A0A6B9SEF7 Ig lamda chain variable region in Bos taurus

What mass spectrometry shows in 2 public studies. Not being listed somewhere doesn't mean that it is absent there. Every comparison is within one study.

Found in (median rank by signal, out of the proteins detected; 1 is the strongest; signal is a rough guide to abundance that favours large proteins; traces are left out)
- blood plasma — #130 of 260 (1 study)

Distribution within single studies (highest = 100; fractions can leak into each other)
- ovarian medulla decellularized extracellular matrix 100, endometrium decellularized extracellular matrix 63, oviduct decellularized extracellular matrix 36, ovarian cortex decellularized extracellular matrix 28

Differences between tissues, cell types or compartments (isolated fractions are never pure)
- Bos taurus decellularized extracellular matrix; ovarian cortex vs ovarian medulla: 2.4-fold lower (n=10)